Centractin (MGAL_10B091562) in Mytilus galloprovincialis

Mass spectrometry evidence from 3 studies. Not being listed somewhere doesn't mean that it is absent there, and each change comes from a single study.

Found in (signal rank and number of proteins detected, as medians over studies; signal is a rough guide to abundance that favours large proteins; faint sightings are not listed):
- gill	no. 770 of 3600 (1 study)
- hemocytes	no. 540 of 1100 (1 study)
- oocytes	no. 1400 of 2700 (1 study)